**Binding of HEK293T extract proteins to ubiquitin acetylated at lysine 11 versus unmodified ubiquitin**

Ubiquitin carrying a single acetyllysine at position 11 was produced in E. coli by amber-codon suppression. It was immobilized through an N-terminal Strep-II tag and incubated with human HEK293T whole-cell extract, and the bound proteins were compared with those captured by unmodified ubiquitin. Lysine 11 is one of the residues used to build ubiquitin chains, and its acetylation neutralizes its charge.

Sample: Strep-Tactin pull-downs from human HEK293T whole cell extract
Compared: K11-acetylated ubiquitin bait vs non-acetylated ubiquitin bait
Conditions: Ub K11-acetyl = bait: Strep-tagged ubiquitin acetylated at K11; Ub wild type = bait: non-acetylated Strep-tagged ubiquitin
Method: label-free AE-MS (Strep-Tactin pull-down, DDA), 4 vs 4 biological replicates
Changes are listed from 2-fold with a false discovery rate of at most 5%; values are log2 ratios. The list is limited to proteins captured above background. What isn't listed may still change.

Of 1359 proteins tested, 2 were higher and 45 lower in “Ub K11-acetyl” than in “Ub wild type”.

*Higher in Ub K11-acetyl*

| gene | protein | log2 ratio |
| --- | --- | --- |
| EPS15 | Epidermal growth factor receptor substrate 15 | +3.1 |
| RIOK3 | Serine/threonine-protein kinase RIO3 | +1.3 |

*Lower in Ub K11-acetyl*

| symbol | description | log2 ratio |
| --- | --- | --- |
| ZZEF1 | Zinc finger ZZ-type and EF-hand domain-containing protein 1 | -4.6 |
| USP9X | Ubiquitin carboxyl-terminal hydrolase 9X | -2.9 |
| OTUB1 | Ubiquitin thioesterase OTUB1 | -2.6 |
| USP14 | Ubiquitin carboxyl-terminal hydrolase 14 | -2.3 |
| USP15 | Ubiquitin carboxyl-terminal hydrolase 15 | -2.3 |
| RNF31 | E3 ubiquitin-protein ligase RNF31 | -2.2 |
| TIMM8A | Mitochondrial import inner membrane translocase subunit Tim8 A | -2.2 |
| USP24 | Ubiquitin carboxyl-terminal hydrolase 24 | -2.1 |
| UBR3 | E3 ubiquitin-protein ligase UBR3 | -2.0 |
| TIMM13 | Mitochondrial import inner membrane translocase subunit Tim13 | -2.0 |
| UBA1 | Ubiquitin-like modifier-activating enzyme 1 | -1.9 |
| XIAP | E3 ubiquitin-protein ligase XIAP | -1.9 |
| ARMC8 | Armadillo repeat-containing protein 8 | -1.8 |
| ABRAXAS2 | BRISC complex subunit Abraxas 2 | -1.8 |
| LONP1 | Lon protease homolog, mitochondrial | -1.8 |
| TIMM8B | Mitochondrial import inner membrane translocase subunit Tim8 B | -1.8 |
| UCHL3 | Ubiquitin carboxyl-terminal hydrolase isozyme L3 | -1.8 |
| RANBP9 | Ran-binding protein 9 | -1.7 |
| RMND5A | E3 ubiquitin-protein transferase RMND5A | -1.7 |
| BRCC3 | Lys-63-specific deubiquitinase BRCC36 | -1.6 |
| CS | Citrate synthase, mitochondrial | -1.6 |
| BABAM2 | BRISC and BRCA1-A complex member 2 | -1.5 |
| MYCBP2 | E3 ubiquitin-protein ligase MYCBP2 | -1.5 |
| SPRYD3 | SPRY domain-containing protein 3 | -1.4 |
| DIABLO | Diablo IAP-binding mitochondrial protein | -1.4 |
| UCHL5 | Ubiquitin carboxyl-terminal hydrolase isozyme L5 | -1.4 |
| PSMC1 | 26S proteasome regulatory subunit 4 | -1.2 |
| PSMC5 | 26S proteasome regulatory subunit 8 | -1.2 |
| PSMC2 | 26S proteasome regulatory subunit 7 | -1.2 |
| PSMC6 | 26S proteasome regulatory subunit 10B | -1.2 |
| PSMC4 | 26S proteasome regulatory subunit 6B | -1.2 |
| PSMD2 | 26S proteasome non-ATPase regulatory subunit 2 | -1.2 |
| PSMD1 | 26S proteasome non-ATPase regulatory subunit 1 | -1.2 |
| RAE1 | mRNA export factor RAE1 | -1.1 |
| ADRM1 | Proteasomal ubiquitin receptor ADRM1 | -1.1 |
| FBXO45 | F-box/SPRY domain-containing protein 1 | -1.1 |
| PSMD13 | 26S proteasome non-ATPase regulatory subunit 13 | -1.1 |
| PSMD4 | 26S proteasome non-ATPase regulatory subunit 4 | -1.1 |
| TRAFD1 | TRAF-type zinc finger domain-containing protein 1 | -1.1 |
| PSMC3 | 26S proteasome regulatory subunit 6A | -1.1 |
| PSMD10 | 26S proteasome non-ATPase regulatory subunit 10 | -1.0 |
| PSMD14 | 26S proteasome non-ATPase regulatory subunit 14 | -1.0 |
| PSMD12 | 26S proteasome non-ATPase regulatory subunit 12 | -1.0 |
| PSMD7 | 26S proteasome non-ATPase regulatory subunit 7 | -1.0 |
| PSMD3 | 26S proteasome non-ATPase regulatory subunit 3 | -1.0 |

EPS15, an endocytic adaptor with ubiquitin-interacting motifs, is captured more strongly by the K11-acetylated bait. Binding is reduced for ZZEF1 and for many deubiquitinases (USP9X, OTUB1, USP14, USP15, USP24, UCHL3, UCHL5), as well as for the linear-chain ligase RNF31 and several 19S proteasome subunits.